Title: Aspartyl protease AED3 (AED3), Arabidopsis thaliana [O04496]

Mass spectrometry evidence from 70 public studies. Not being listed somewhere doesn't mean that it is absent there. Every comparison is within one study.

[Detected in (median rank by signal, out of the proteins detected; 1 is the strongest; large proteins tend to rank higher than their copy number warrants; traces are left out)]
shoot [rank 330 of 4100 (6 studies, 110 to 390)]
whole plant [rank 390 of 4600 (5 studies, 90 to 1200)]
rosette [rank 360 of 2500 (5 studies, 150 to 660)]
seedling [rank 510 of 3900 (20 studies, middle half 420 to 750)]
leaf [rank 420 of 2300 (16 studies, middle half 340 to 470)]
leaf epidermis [rank 590 of 3700 (1 study)]
seedling (Arabidopsis thaliana with Actinacidiphila bryophytorum) [rank 470 of 2400 (1 study)]
leaf epidermis (Arabidopsis thaliana with Fusarium graminearum) [rank 590 of 3600 (1 study)]
seedling (Arabidopsis thaliana with Actinacidiphila cocklensis) [rank 490 of 2400 (1 study)]
dry seed [rank 640 of 2800 (1 study)]
phyllosphere (Methylobacterium extorquens with Arabidopsis thaliana) [rank 650 of 2200 (1 study)]
seed [rank 690 of 1400 (3 studies, 520 to 710)]
mature pollen [rank 1300 of 3700 (1 study)]
root [rank 1600 of 4800 (3 studies, 370 to 2500)]

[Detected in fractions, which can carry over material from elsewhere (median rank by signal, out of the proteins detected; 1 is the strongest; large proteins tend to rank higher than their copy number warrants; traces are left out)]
rosette, apoplast [rank 7 of 820 (1 study)]
leaf apoplast, apoplastic fluid (Arabidopsis thaliana with Albugo laibachii) [rank 13 of 2000 (1 study)]
leaf apoplast, apoplastic fluid [rank 12 of 1400 (2 studies, 7 to 16)]
leaf apoplast, apoplastic fluid (Arabidopsis thaliana with Albugo candida) [rank 15 of 2000 (1 study)]
leaf, apoplastic fluid [rank 25 of 1300 (1 study)]
seedling, culture medium [rank 62 of 950 (2 studies, 32 to 93)]
seed, polysomes [rank 150 of 5300 (1 study)]
leaf, cell wall [rank 210 of 2300 (1 study)]
hypocotyl, cytosol [rank 260 of 2900 (1 study)]
seed, monosomes [rank 390 of 6300 (1 study)]
leaf, soluble fraction [rank 270 of 2000 (2 studies, 210 to 340)]

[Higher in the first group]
seeds of Arabidopsis thaliana Col-0 | 72 h vs 48 h after imbibition | 3.6× (n=3)

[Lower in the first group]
rosette leaves of Arabidopsis thaliana Col-0 plants | combined high light and chilling stress (72 h) vs control conditions, in Col-0 | 1.6× (n=3)
rosette leaves of hydroponically grown Arabidopsis thaliana Col-0 plants | iron deficiency vs control | 2.1× (n=4)
rosette leaves of hydroponically grown Arabidopsis thaliana Col-0 plants | simultaneous copper and iron deficiency vs control | 1.8× (n=4)
roots of 21-day-old Arabidopsis thaliana Col-0 seedlings | 150 mM NaCl (24 h) vs control medium | 1.9× (n=3)
seedlings of Arabidopsis thaliana Col-0 | gun1-101 clpc1 double mutant (20 days) vs wild type (11 days) | 1.5× (n=3)
seedlings of Arabidopsis thaliana Col-0 | 150 mM NaCl for 2 days vs untreated, in Col-0 | 2.9× (n=3)
6-day-old Arabidopsis thaliana Col-0 seedlings | lincomycin vs untreated, in Col-0 | 2.3× (n=3)
6-day-old Arabidopsis thaliana gun1-102 mutant seedlings | lincomycin vs untreated, in gun1-102 mutant | 2.2× (n=3)
whole Arabidopsis thaliana plants | var1-1 mutant vs wild type, under cold stress at 12 °C | 2.4× (n=3)
Arabidopsis thaliana plants | nitrogen starvation vs control with nitrogen, in atg5 knockout | 1.9× (n=4)
Arabidopsis thaliana plants | nitrogen starvation vs control with nitrogen, in atg7 knockout | 1.8× (n=4)
Arabidopsis thaliana plants | nitrogen starvation vs control with nitrogen, in atg8 nine-gene mutant | 1.7× (n=4)

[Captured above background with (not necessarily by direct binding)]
streptavidin-enriched biotinylated proteins from aerial parts of estradiol-induced transgenic Arabidopsis thaliana plants | MKK1-TurboID pull-down vs TurboID alone | 8.5× (n=3)
pull-downs from leaves of four-week-old Arabidopsis thaliana plants 24 h after spraying with 0.5 mM salicylic acid | K48-linked tetraubiquitin pull-down vs monoubiquitin | quantified only in K48 chains (n=3)
pull-downs from leaves of four-week-old Arabidopsis thaliana plants 24 h after spraying with 0.5 mM salicylic acid | M1-linked tetraubiquitin pull-down vs monoubiquitin | quantified only in M1 chains (n=3)
AtGRP7 RNA-bait pull-downs from nuclear protein extract of Arabidopsis thaliana seedlings vs empty-bead pull-downs from nuclear protein extract of Arabidopsis thaliana seedlings | AtGRP7 RNA bait pull-down vs empty beads | 2.6× (n=4)